Mus musculus Dlg4, Disks large homolog 4 [Q62108]

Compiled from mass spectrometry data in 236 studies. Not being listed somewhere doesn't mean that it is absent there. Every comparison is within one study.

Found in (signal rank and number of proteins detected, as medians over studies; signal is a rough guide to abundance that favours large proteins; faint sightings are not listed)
* primary neurons  rank 14 of 9200 (1 study)
* prefrontal cortex  rank 210 of 5600 (4 studies, 170 to 290)
* cerebral cortex  rank 280 of 4500 (15 studies, middle half 210 to 420)
* frontal cortex  rank 310 of 5400 (2 studies, 270 to 350)
* dentate gyrus  rank 290 of 3800 (2 studies, 220 to 360)
* hippocampus  rank 310 of 4000 (45 studies, middle half 220 to 480)
* medial prefrontal cortex  rank 250 of 2400 (1 study)
* cortex  rank 270 of 2500 (5 studies, 62 to 3500)
* thalamus  rank 390 of 5200 (2 studies, 390 to 400)
* striatum  rank 380 of 4700 (11 studies, middle half 270 to 470)
* motor cortex  rank 250 of 2100 (1 study)
* brain  rank 430 of 4200 (44 studies, middle half 220 to 680)
* caudate putamen  rank 310 of 1500 (1 study)
* olfactory bulb  rank 500 of 3600 (3 studies, 390 to 830)
* neural retina  rank 670 of 6200 (2 studies, 520 to 820)
* mixed forebrain culture  rank 500 of 3300 (1 study)
* nucleus accumbens  rank 370 of 1700 (4 studies, 240 to 1300)
* ventral tegmental area  rank 590 of 3200 (1 study)
* retina  rank 730 of 4400 (13 studies, middle half 560 to 860)
* medial forebrain bundle  rank 440 of 1500 (1 study)
* cerebellum  rank 960 of 5700 (8 studies, middle half 870 to 1200)
* ventral mesencephalon  rank 510 of 1500 (1 study)
* corpus callosum  rank 960 of 5100 (2 studies, 270 to 1600)
* rod photoreceptors  rank 440 of 1100 (1 study)
* forebrain  rank 1000 of 4700 (2 studies, 660 to 1400)
* brainstem  rank 1100 of 5000 (2 studies, 140 to 2000)
* hippocampal CA pyramidal cell layer  rank 930 of 3800 (1 study)
* midbrain  rank 1100 of 5100 (1 study)
* hypothalamus  rank 1000 of 3900 (9 studies, middle half 780 to 1100)
* hippocampal slice culture  rank 670 of 1800 (1 study)
* hippocampal neurons  rank 1500 of 7300 (2 studies, 1400 to 1600)
* dentate gyrus granule cell layer  rank 1100 of 3700 (1 study)
* forebrain excitatory neurons  rank 1200 of 4700 (1 study)
* cultured hippocampal neurons  rank 1300 of 4400 (1 study)
* cortico-hippocampal neurons  rank 1300 of 3800 (1 study)
* cone photoreceptors  rank 750 of 1100 (1 study)
* spinal cord  rank 1600 of 3400 (4 studies, 1400 to 1900)
* embryonic cerebral cortex  rank 2200 of 6200 (2 studies, 2200 to 2300)
* Purkinje cells  rank 1500 of 2600 (1 study)
* circle of Willis  rank 2000 of 4000 (1 study)
* nucleus pulposus  rank 2200 of 4300 (1 study)
* cortical neurons  rank 2500 of 5500 (7 studies, 940 to 4700)
* NIH-3T3 cells  rank 3200 of 5700 (1 study)
* cortical neurons (Mus musculus with West Nile virus)  rank 3100 of 4800 (1 study)
* sciatic nerve  rank 3800 of 7000 (3 studies, 3000 to 4100)
* NSC-34 cells  rank 3900 of 6300 (1 study)
* astrocytes  rank 3900 of 6200 (1 study)
* dorsal root ganglion  rank 4600 of 7900 (3 studies, 2700 to 6400)
* cortical astrocytes  rank 4500 of 6500 (1 study)
* embryo head  rank 4800 of 7400 (1 study)
* embryonic fibroblasts  rank 5000 of 7600 (2 studies, 3900 to 6000)

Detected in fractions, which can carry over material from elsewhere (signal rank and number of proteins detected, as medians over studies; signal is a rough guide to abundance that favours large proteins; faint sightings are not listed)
* forebrain, integral membranes  rank 42 of 1900 (1 study)
* prefrontal cortex, synaptic membranes  rank 83 of 3100 (1 study)
* brain, membranes  rank 120 of 3900 (3 studies, 94 to 410)
* striatum synaptosomes, synaptosomes  rank 100 of 2500 (1 study)
* hippocampus, FACS-sorted mossy fiber synaptosomes  rank 100 of 2400 (1 study)
* hippocampus, synaptic membranes  rank 120 of 2900 (1 study)
* striatum, synaptic membranes  rank 120 of 2700 (2 studies, 89 to 150)
* synaptosomes  rank 120 of 2300 (2 studies, 95 to 140)
* cerebral cortex, synaptoneurosomes  rank 190 of 5500 (2 studies, 120 to 270)
* brain, synaptoneurosomes  rank 190 of 4300 (1 study)
* cerebral cortex, synaptosomes  rank 260 of 6400 (2 studies, 230 to 300)
* hippocampus, autophagic vesicles  rank 140 of 1800 (1 study)
* brain, synaptosomes  rank 160 of 1800 (1 study)
* spinal cord, insoluble fraction  rank 240 of 3800 (1 study)
* hippocampus, synaptosomes  rank 270 of 3900 (6 studies, 210 to 590)
* frontal cortex, synaptosomes  rank 240 of 2800 (1 study)
* striatum, synaptosomes  rank 300 of 4300 (2 studies, 170 to 430)
* hippocampus, P2 membrane fraction  rank 260 of 2900 (1 study)
* cerebral cortex, synaptic membranes  rank 170 of 1100 (1 study)
* brain, mitochondria  rank 300 of 2700 (2 studies, 230 to 370)
* brain, myelin  rank 200 of 1100 (2 studies, 140 to 270)
* brain, amyloid plaques  rank 160 of 610 (1 study)
* cerebral cortex, synaptic fraction  rank 320 of 1700 (1 study)
* cerebral cortex, cytosol  rank 860 of 8200 (1 study)
* retina, membranes  rank 660 of 4200 (1 study)
* cerebellum, synaptic membranes  rank 630 of 3000 (1 study)
* hippocampus, cytosol  rank 1000 of 7800 (1 study)
* retina outer nuclear layer, outer nuclear layer  rank 690 of 3200 (1 study)
* brain, extracellular vesicles  rank 660 of 2900 (2 studies, 400 to 930)
* brain and spinal cord, myelin  rank 840 of 4400 (1 study)
* inferior colliculus, synaptosome-enriched P2 fraction  rank 910 of 4700 (1 study)
* retina photoreceptor segments, photoreceptor segments  rank 850 of 3000 (1 study)
* cortical neuron soma, soma  rank 1300 of 5800 (1 study)
* cortical neuron neurites, neurites  rank 1200 of 4500 (1 study)

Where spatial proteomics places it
* plasma membrane  cortical neurons

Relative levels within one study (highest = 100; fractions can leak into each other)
* brain 100, kidney 10, liver 10
* cerebral cortex 100, hippocampus 97, cerebellum 37
* brain 100, liver 21, kidney 18
* brain 100
* dorsal spinal cord 100, sciatic nerve 22, dorsal root ganglion 12
* fractions of neural stem cells: cytosol 100, whole 74, nucleus 40
* frontal cortex 100, hippocampus 95, striatum 64, septum 58, down to cerebellum 37

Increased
* brain of C57BL/6J mice; 4 weeks vs 1 week of age: 3.5-fold (n=9)
* distant normal liver tissue of mice with hepatocellular carcinoma; HCC recurrence vs no recurrence: quantified only in Recurrent (n=7)
* quiescent primary lung fibroblasts from mice, grown to confluence in culture; 32 °C vs 37 °C, both in 350 mOsm/l medium: 1.5-fold (n=2)
* neocortex lysate of CD-1 mice; E15.5 vs E14: 1.7-fold (n=3)

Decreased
* heart tissue of mice; heterozygous Chchd10 mutant knock-in vs wild type: 1.5-fold (n=4)
* mouse Hepa1-6 hepatoma cells; 6-AN/Cys@ZIF-8 (24 h) vs untreated: 1.6-fold (n=4)
* YFP-high sorted Purkinje neurons of mice; Mfn2 knockout vs control, at 8 weeks: 3.6-fold (n=3)
* retinas of young adult C57BL/6J mice raised in the dark until P28 then in cyclic light; rd10 retinal degeneration vs wild type: 2.6-fold (n=6)
* striatum of mice; R6/2 vs non-carrier, both with astrocyte-targeted ZFP: 1.8-fold (n=3)

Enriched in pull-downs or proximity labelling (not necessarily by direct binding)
* biotin-labeled proteins enriched from mouse cerebellum after in vivo photo-proximity labeling with GRID2 nanobody Nb381-DBF and labeling reagent 2; light irradiation (100 mA) vs no light: 2-fold (n=2)
* streptavidin pull-downs of biotinylated proteins from mouse cortical neurons; PSD95 turboID vs cytosolic turboID: 35-fold (n=2)
* streptavidin pull-downs of biotinylated proteins from mouse cortical neurons; PSD95 turboID vs no turboID: 37-fold (n=2)
* streptavidin pull-downs of biotinylated proteins from cultured mouse embryonic cortical neurons; Myc-BirA*-TRIM9 deltaRING pull-down vs Myc-BirA* alone: 4.9-fold (n=2)
* streptavidin pull-downs of biotinylated proteins from cultured mouse embryonic cortical neurons; Myc-BirA*-TRIM67 deltaRING pull-down vs Myc-BirA* alone: 5-fold (n=2)
* BioID streptavidin pull-downs from cultured mouse cortical neurons; PSD95 BioID pull-down vs luciferase BioID control: 3.4-fold (n=3)
* biotinylated proteins captured from hippocampal CA1 pyramidal neurons of mice; PSD95 intrabody-TurboID vs control TurboID, wild-type mice, 1 month: 17-fold (n=4)
* biotinylated proteins captured from hippocampal CA1 pyramidal neurons of mice; PSD95 intrabody-TurboID vs control TurboID, AppNL-G-F mice, 1 month: 8.9-fold (n=4)
* biotinylated proteins captured from hippocampal CA1 pyramidal neurons of mice; PSD95 intrabody-TurboID vs control TurboID, wild-type mice, 6 months: 9.8-fold (n=4)
* biotinylated proteins captured from hippocampal CA1 pyramidal neurons of mice; PSD95 intrabody-TurboID vs control TurboID, AppNL-G-F mice, 6 months: 10-fold (n=4); this study has 4 more such comparisons
* anti-FLAG pull-downs from hippocampus of P150 mice; PSD95-FLAG pull-down vs no-FLAG control: 410-fold (n=3)
* streptavidin pull-downs from medial forebrain bundle of adult mice with APEX2 expressed in dopaminergic neurons; APEX2 labeling vs APEX2-negative control: 3.9-fold (n=4)
* streptavidin pull-downs from somatosensory cortex of Tlx3-Cre mice (layer 5 IT neurons); PSD-targeted TurboID vs no TurboID: 110-fold (n=2)
* streptavidin pull-downs from somatosensory cortex of Tlx3-Cre mice (layer 5 IT neurons); PSD-targeted TurboID vs cytoplasmic TurboID: 73-fold (n=3)
* streptavidin pull-downs from somatosensory cortex of Sim1-Cre mice (layer 5 PT neurons); PSD-targeted TurboID vs no TurboID: 78-fold (n=2)
* streptavidin pull-downs from somatosensory cortex of Sim1-Cre mice (layer 5 PT neurons); PSD-targeted TurboID vs cytoplasmic TurboID: 41-fold (n=3)
* streptavidin pull-downs from striatum of adult mice with APEX2 expressed in dopaminergic neurons; APEX2 labeling vs APEX2-negative control: 6.6-fold (n=4)

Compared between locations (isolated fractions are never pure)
* Mus musculus; isolated brain endothelial cells vs full brain tissue: 54-fold lower (n=4)
* Mus musculus synaptic membranes; cerebellum vs hippocampus, males: 3.8-fold lower (n=4)
* Mus musculus; cerebellum vs frontal cortex: 2.7-fold lower (n=8)
* Mus musculus; dorsal spinal cord vs dorsal root ganglia: 8.2-fold higher (n=6)
* Mus musculus; kidney vs brain: 10-fold lower (n=2)
* Mus musculus; kidney vs brain: 5.5-fold lower (n=2)
* Mus musculus nuclear extract; kidney vs liver, ZT7: 1.9-fold higher (n=3)
* Mus musculus; liver vs brain: 10-fold lower (n=2)
* Mus musculus; liver vs brain: 4.8-fold lower (n=2)
* mouse neural stem cells; nucleus vs whole cell input: 1.9-fold lower (n=4)
* mouse neural stem cells; nucleus vs cytosol: 2.5-fold lower (n=4)

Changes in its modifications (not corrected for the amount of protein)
* S295 phosphorylation (Q62108): cultured hippocampal neurons from mouse embryos (DIV21); high KCl (56 mM, 5 min) vs low KCl (5.6 mM, 5 min): 1.4-fold lower (n=4)
* S295 phosphorylation (Q62108): hippocampus of adult male C57BL/6N mice; pilocarpine-induced status epilepticus vs mock treatment, both 4 h after, diazepam given to both: 1.4-fold lower (n=4)
* S415 phosphorylation (Q62108): cultured hippocampal neurons from mouse embryos (DIV21); high KCl (56 mM, 5 min) vs low KCl (5.6 mM, 5 min): 1.4-fold higher (n=4)
* S584 phosphorylation (Q62108): hippocampus of adult male C57BL/6N mice; pilocarpine-induced status epilepticus vs mock treatment, both 24 h after, diazepam given to both: 1.4-fold higher (n=4)
* S654 phosphorylation (Q62108): hippocampus of adult male C57BL/6N mice; pilocarpine-induced status epilepticus vs mock treatment, both 24 h after, diazepam given to both: 1.8-fold higher (n=4)
* T287 and/or S290 phosphorylation (Q62108): brain (anterior left hemisphere) of mice; P301S (PS19) tauopathy model vs wild type: 1.9-fold higher (n=4)
* Y580 phosphotyrosine (Q62108): mouse NMuMG mammary epithelial cells stably expressing the indicated construct; Fgfr2 lacking exon 18 vs full-length Fgfr2: 2.3-fold higher (n=3)